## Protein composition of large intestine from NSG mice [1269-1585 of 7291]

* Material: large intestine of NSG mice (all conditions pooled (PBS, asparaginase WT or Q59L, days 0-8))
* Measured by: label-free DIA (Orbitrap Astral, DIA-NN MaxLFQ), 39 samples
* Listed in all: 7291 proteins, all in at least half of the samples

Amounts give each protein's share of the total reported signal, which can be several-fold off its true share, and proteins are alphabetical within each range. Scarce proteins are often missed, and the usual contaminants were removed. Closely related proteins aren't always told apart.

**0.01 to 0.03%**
gene	protein name
Abcd3	ATP-binding cassette sub-family D member 3
Abi1	Abl interactor 1
Acad9	Complex I assembly factor ACAD9, mitochondrial
Acss2	Acetyl-coenzyme A synthetase, cytoplasmic
Actl6a	Actin-like protein 6A
Acy1	Aminoacylase-1
Add1	Alpha-adducin
Add3	Gamma-adducin
Adi1	Acireductone dioxygenase
Afdn	Afadin
Ago2	Protein argonaute-2
Ahsg	Alpha-2-HS-glycoprotein
Akap12	A-kinase anchor protein 12
Akr7a2	Aflatoxin B1 aldehyde reductase member 2
Aldh16a1	Aldehyde dehydrogenase family 16 member A1
Aldh1a7	Aldehyde dehydrogenase, cytosolic 1
Aldh7a1	Alpha-aminoadipic semialdehyde dehydrogenase
Aoc1	Diamine oxidase [copper-containing]
Ap1g1	AP-1 complex subunit gamma-1
Ap2m1	AP-2 complex subunit mu
Arpp19	cAMP-regulated phosphoprotein 19
Atad3a	ATPase family AAA domain-containing protein 3A
Atp6v1g1	V-type proton ATPase subunit G 1
B3gnt3	N-acetyllactosaminide beta-1,3-N-acetylglucosaminyltransferase 3
BC034090	cDNA sequence BC034090
Bcas1	Breast carcinoma-amplified sequence 1 homolog
Bckdha	2-oxoisovalerate dehydrogenase subunit alpha, mitochondrial
Btf3	Transcription factor BTF3
C1galt1	Glycoprotein-N-acetylgalactosamine 3-beta-galactosyltransferase 1
C1galt1c1	C1GALT1-specific chaperone 1
Cacna2d1	Voltage-dependent calcium channel subunit alpha-2/delta-1
Cad	Multifunctional protein CAD
Cadm3	Cell adhesion molecule 3
Cbs	Cystathionine beta-synthase
Cdh13	Cadherin-13
Ces2g	Carboxylic ester hydrolase
Cgref1	Cell growth regulator with EF hand domain protein 1
Chchd2	Coiled-coil-helix-coiled-coil-helix domain-containing protein 2
Chga	Chromogranin-A
Chmp2b	Charged multivesicular body protein 2b
Chmp3	Charged multivesicular body protein 3
Cirbp	Cold-inducible RNA-binding protein
Cisd1	CDGSH iron-sulfur domain-containing protein 1
Cisd2	CDGSH iron-sulfur domain-containing protein 2
Clpp	ATP-dependent Clp protease proteolytic subunit, mitochondrial
Cmpk2	UMP-CMP kinase 2, mitochondrial
Cog6	Conserved oligomeric Golgi complex subunit 6
Col15a1	Collagen alpha-1(XV) chain
Cops4	COP9 signalosome complex subunit 4
Cops6	COP9 signalosome complex subunit 6
Coro1b	Coronin-1B
Cpox	Oxygen-dependent coproporphyrinogen-III oxidase, mitochondrial
Crkl	Crk-like protein
Cryz	Quinone oxidoreductase
Csad	Cysteine sulfinic acid decarboxylase
Csnk1a1	Casein kinase I isoform alpha
Cygb	Cytoglobin
Cyp2c65	unspecific monooxygenase
Cyth2	Cytohesin-2
Czib	CXXC motif containing zinc binding protein
Dbnl	Drebrin-like protein
Dctn1	Dynactin subunit 1
Dera	Deoxyribose-phosphate aldolase
Dhrs11	Dehydrogenase/reductase SDR family member 11
Dlg1	Disks large homolog 1
Dmd	Dystrophin
Dnaja3	DnaJ homolog subfamily A member 3, mitochondrial
Dsc2	Desmocollin-2
Eci2	Enoyl-CoA delta isomerase 2
Eif4g1	Eukaryotic translation initiation factor 4 gamma 1
Eloc	Elongin-C
Emd	Emerin
Emilin1	EMILIN-1
Eml4	Echinoderm microtubule-associated protein-like 4
Eno2	Gamma-enolase
Enoph1	Enolase-phosphatase E1
Ensa	Alpha-endosulfine
Esyt1	Extended synaptotagmin-1
Exoc2	Exocyst complex component 2
F11r	Junctional adhesion molecule A
Fahd1	Oxaloacetate tautomerase FAHD1, mitochondrial
Fis1	Mitochondrial fission 1 protein
Fn3krp	Ketosamine-3-kinase
Frem2	FRAS1-related extracellular matrix protein 2
Fxr1	RNA-binding protein FXR1
Galk1	Galactokinase
Galnt3	Polypeptide N-acetylgalactosaminyltransferase 3
Gc	Vitamin D-binding protein
Get3	ATPase GET3
Gfod2	Glucose-fructose oxidoreductase domain-containing protein 2
Ghitm	Growth hormone-inducible transmembrane protein
Gipc2	PDZ domain-containing protein GIPC2
Glg1	Golgi apparatus protein 1
Gnai2	Guanine nucleotide-binding protein G(i) subunit alpha-2
Gnpda2	Glucosamine-6-phosphate deaminase 2
Golga3	Golgin subfamily A member 3
Gopc	Golgi-associated PDZ and coiled-coil motif-containing protein
Gphn	Gephyrin
Gsr	Glutathione reductase, mitochondrial
Hdhd3	Haloacid dehalogenase-like hydrolase domain-containing protein 3
Hmgcs1	Hydroxymethylglutaryl-CoA synthase, cytoplasmic
Hmgn5	High mobility group nucleosome-binding domain-containing protein 5
Hspa4l	Heat shock 70 kDa protein 4L
Hspb6	Heat shock protein beta-6
Ide	Insulin-degrading enzyme
Ilf3	Interleukin enhancer-binding factor 3
Ipo5	Importin-5
Irgm1	Immunity-related GTPase family M protein 1
Itga2	Integrin alpha-2
Itga2b	Integrin alpha-IIb
Itga7	Integrin alpha-7
Kif13b	Kinesin family member 13B
Klc2	Kinesin light chain 2
L1cam	Neural cell adhesion molecule L1
Lama4	Laminin subunit alpha-4
Lamtor5	Ragulator complex protein LAMTOR5
Ldb3	LIM domain-binding protein 3
Letm1	Mitochondrial proton/calcium exchanger protein
Lman1	Protein ERGIC-53
Lrrfip1	Leucine-rich repeat flightless-interacting protein 1
Lsm8	U6 snRNA-associated Sm-like protein LSm8
Mapk14	Mitogen-activated protein kinase 14
Mccc2	Methylcrotonoyl-CoA carboxylase beta chain, mitochondrial
Mcm2	DNA replication licensing factor MCM2
Metap1	Methionine aminopeptidase 1
Mgst1	Microsomal glutathione S-transferase 1
Myo15b	Myosin XVB
Myo18a	Unconventional myosin-XVIIIa
Myo7b	Unconventional myosin-VIIb
Myorg	Myogenesis-regulating glycosidase
Nagk	N-acetyl-D-glucosamine kinase
Napg	Gamma-soluble NSF attachment protein
Ncald	Neurocalcin-delta
Ncam1	Neural cell adhesion molecule 1
Ndufb7	NADH dehydrogenase [ubiquinone] 1 beta subcomplex subunit 7
Ndufv3	NADH dehydrogenase [ubiquinone] flavoprotein 3, mitochondrial
Neb	Nebulin
Nfib	Nuclear factor 1 B-type
Nfu1	NFU1 iron-sulfur cluster scaffold homolog, mitochondrial
Nhlrc2	NHL repeat-containing protein 2
Nif3l1	NIF3-like protein 1
Nmi	N-myc-interactor
Numa1	Nuclear mitotic apparatus protein 1
Ociad2	OCIA domain-containing protein 2
Opa1	Dynamin-like GTPase OPA1, mitochondrial
Osbp	Oxysterol-binding protein 1
Pabpn1	Polyadenylate-binding protein 2
Paics	Bifunctional phosphoribosylaminoimidazole carboxylase/phosphoribosylaminoimidazole succinocarboxamide synthetase
Park7	Parkinson disease protein 7 homolog
Pbxip1	Pre-B-cell leukemia transcription factor-interacting protein 1
Pck1	Phosphoenolpyruvate carboxykinase, cytosolic [GTP]
Pcmt1	Protein-L-isoaspartate(D-aspartate) O-methyltransferase
Pcna	Proliferating cell nuclear antigen
Pcsk1n	ProSAAS
Pcyt1a	Choline-phosphate cytidylyltransferase A
Pdap1	28 kDa heat- and acid-stable phosphoprotein
Pfdn1	Prefoldin subunit 1
Pfdn2	Prefoldin subunit 2
Phgdh	D-3-phosphoglycerate dehydrogenase
Pigt	GPI-anchor transamidase component PIGT
Plbd1	Phospholipase B-like 1
Plcd1	1-phosphatidylinositol 4,5-bisphosphate phosphodiesterase delta-1
Plekha6	Pleckstrin homology domain-containing family A member 6
Plpbp	Pyridoxal phosphate homeostasis protein
Pmpcb	Mitochondrial-processing peptidase subunit beta
Ppil1	Peptidyl-prolyl cis-trans isomerase-like 1
Ppm1a	Protein phosphatase 1A
Prkaca	cAMP-dependent protein kinase catalytic subunit alpha
Prkag1	5'-AMP-activated protein kinase subunit gamma-1
Prps2	Ribose-phosphate pyrophosphokinase 2
Prpsap1	Phosphoribosyl pyrophosphate synthase-associated protein 1
Prrc1	Protein PRRC1
Psmd12	26S proteasome non-ATPase regulatory subunit 12
Psmd13	26S proteasome non-ATPase regulatory subunit 13
Psmd5	26S proteasome non-ATPase regulatory subunit 5
Ptges3	Prostaglandin E synthase 3
Ptpn11	Tyrosine-protein phosphatase non-receptor type 11
Qars1	Glutamine--tRNA ligase
Rac1	Ras-related C3 botulinum toxin substrate 1
Rala	Ras-related protein Ral-A
Rap1a	Ras-related protein Rap-1A
Rbm8a	RNA-binding protein 8A
Rpe	Ribulose-phosphate 3-epimerase
Rpl31	Large ribosomal subunit protein eL31
Rps27l	Small ribosomal subunit protein eS27-like
Rps6ka1	Ribosomal protein S6 kinase alpha-1
Ruvbl2	RuvB-like 2
S100a14	Protein S100-A14
S100a16	Protein S100-A16
Sap30bp	SAP30-binding protein
Scarb2	Lysosome membrane protein 2
Scgn	Secretagogin
Sdf4	45 kDa calcium-binding protein
Sec13	Protein SEC13 homolog
Sec23a	Protein transport protein Sec23A
Sec23b	Protein transport protein Sec23B
Sephs1	Selenide, water dikinase 1
Sf3a1	Splicing factor 3A subunit 1
Sf3a3	Splicing factor 3A subunit 3
Sf3b1	Splicing factor 3B subunit 1
Sgta	Small glutamine-rich tetratricopeptide repeat-containing protein alpha
Sh3gl1	Endophilin-A2
Slc35c1	GDP-fucose transporter 1
Slc39a11	Zinc transporter ZIP11
Smarcc2	SWI/SNF complex subunit SMARCC2
Sncg	Gamma-synuclein
Sntb2	Beta-2-syntrophin
Snx1	Sorting nexin-1
Snx5	Sorting nexin-5
Snx6	Sorting nexin-6
Snx9	Sorting nexin-9
Srsf4	Serine/arginine-rich splicing factor 4
Stat1	Signal transducer and activator of transcription 1
Sult1c2	Sulfotransferase 1C2
Supt16h	FACT complex subunit SPT16
Svil	Supervillin
Syn1	Synapsin-1
Syn2	Synapsin-2
Tes	Testin
Tfam	Transcription factor A, mitochondrial
Thop1	Thimet oligopeptidase
Tinagl1	Tubulointerstitial nephritis antigen-like
Tjp1	Tight junction protein 1
Tjp2	Tight junction protein 2
Tmem43	Transmembrane protein 43
Tnxb	Tenascin XB
Tomm70	Mitochondrial import receptor subunit TOM70
Tpk1	Thiamine pyrophosphokinase 1
Tpp1	Tripeptidyl-peptidase 1
Tpp2	Tripeptidyl-peptidase 2
Trappc3	Trafficking protein particle complex subunit 3
Tsc22d4	TSC22 domain family protein 4
Ttll12	Tubulin--tyrosine ligase-like protein 12
Tubb6	Tubulin beta-6 chain
Txndc12	Thioredoxin domain-containing protein 12
Ube2m	NEDD8-conjugating enzyme Ubc12
Ubqln2	Ubiquilin-2
Uchl3	Ubiquitin carboxyl-terminal hydrolase isozyme L3
Uso1	General vesicular transport factor p115
Vars1	Valine--tRNA ligase
Vps13c	Intermembrane lipid transfer protein VPS13C
Vps26b	Vacuolar protein sorting-associated protein 26B
Vps29	Vacuolar protein sorting-associated protein 29
Vwa8	von Willebrand factor A domain-containing protein 8
Wasf2	Actin-binding protein WASF2
Washc5	WASH complex subunit 5
Ykt6	Synaptobrevin homolog YKT6

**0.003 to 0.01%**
symbol	description
Acat3	Acetyl-Coenzyme A acetyltransferase 3
Acin1	Apoptotic chromatin condensation inducer in the nucleus
Acot13	Acyl-coenzyme A thioesterase 13
Adam10	Disintegrin and metalloproteinase domain-containing protein 10
Adh5	Alcohol dehydrogenase class-3
Alg5	Dolichyl-phosphate beta-glucosyltransferase
Armc10	Armadillo repeat-containing protein 10
Arpin	Arpin
Bola1	BolA-like protein 1
Cacybp	Calcyclin-binding protein
Ctbp1	C-terminal-binding protein 1
Ctsz	Cathepsin Z
Dhrs4	Dehydrogenase/reductase SDR family member 4
Dnajb4	DnaJ homolog subfamily B member 4
Dnajc16	DnaJ homolog subfamily C member 16
Dnm1l	Dynamin-1-like protein
Dync1li1	Cytoplasmic dynein 1 light intermediate chain 1
Eif3m	Eukaryotic translation initiation factor 3 subunit M
Fbln1	Fibulin-1
Fgb	Fibrinogen beta chain
Fkbp5	Peptidyl-prolyl cis-trans isomerase FKBP5
Galnt4	Polypeptide N-acetylgalactosaminyltransferase 4
Gar1	H/ACA ribonucleoprotein complex subunit 1
Gart	Trifunctional purine biosynthetic protein adenosine-3
Gba1	Lysosomal acid glucosylceramidase
Gcnt3	Beta-1,3-galactosyl-O-glycosyl-glycoprotein beta-1,6-N-acetylglucosaminyltransferase 3
Ggh	Gamma-glutamyl hydrolase
Gid8	Glucose-induced degradation protein 8 homolog
Gm1123	CAR-like soluble protein
Gnpda1	Glucosamine-6-phosphate deaminase 1
Gpx4	Phospholipid hydroperoxide glutathione peroxidase GPX4
Hsd17b8	(3R)-3-hydroxyacyl-CoA dehydrogenase
Iscu	Iron-sulfur cluster assembly enzyme ISCU
Itgb4	Integrin beta-4
Itih5	Inter-alpha-trypsin inhibitor heavy chain H5
Lrp1	Prolow-density lipoprotein receptor-related protein 1
Manf	Mesencephalic astrocyte-derived neurotrophic factor
Mcm6	DNA replication licensing factor MCM6
Mtpn	Myotrophin
Mug1	Murinoglobulin-1
Nipsnap1	Protein NipSnap homolog 1
Npepl1	Probable aminopeptidase NPEPL1
Nudcd2	NudC domain-containing protein 2
Nudt21	Cleavage and polyadenylation specificity factor subunit 5
Pbld2	Phenazine biosynthesis-like domain-containing protein 2
Pdxk	Pyridoxal kinase
Ppp2r2a	Serine/threonine-protein phosphatase 2A 55 kDa regulatory subunit B alpha isoform
Psap	Prosaposin
Psmd6	26S proteasome non-ATPase regulatory subunit 6
Rangap1	Ran GTPase-activating protein 1
Rap1gds1	Rap1 GTPase-GDP dissociation stimulator 1
Rcc1	Regulator of chromosome condensation
Rcc2	Protein RCC2
Rer1	Protein RER1
Rnf213	E3 ubiquitin-protein ligase RNF213
Scfd1	Sec1 family domain-containing protein 1
Sgcd	Delta-sarcoglycan
Slc6a14	Sodium- and chloride-dependent neutral and basic amino acid transporter B(0+)
Smndc1	Survival of motor neuron-related-splicing factor 30
Snx3	Sorting nexin-3
Son	Protein SON
Srsf10	Serine/arginine-rich splicing factor 10
Tmed4	Transmembrane emp24 domain-containing protein 4
Tmx1	Thioredoxin-related transmembrane protein 1
Top1	DNA topoisomerase 1
Tpr	Nucleoprotein TPR
Uba2	SUMO-activating enzyme subunit 2
Ubap2l	Ubiquitin-associated protein 2-like
Vasp	Vasodilator-stimulated phosphoprotein
Zdbf2	DBF4-type zinc finger-containing protein 2 homolog